**Sensor histidine kinase/response regulator (PP_4824), Pseudomonas putida**

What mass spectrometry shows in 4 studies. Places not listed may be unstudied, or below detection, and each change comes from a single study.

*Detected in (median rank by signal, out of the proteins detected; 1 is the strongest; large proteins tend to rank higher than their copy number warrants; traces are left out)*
cultured cells: #1700 of 2900 (2 studies, 1200 to 2100)

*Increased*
Pseudomonas putida KT2440 wild-type strain cultures; acetate vs glucose as carbon source: 5.3-fold (n=3)

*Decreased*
genome-reduced Pseudomonas putida KT2440 SEM1.4 cells grown on acetate minimal medium; acetate-evolved clone vs parental strain, both grown in 100 mM acetate: 2.5-fold (n=4)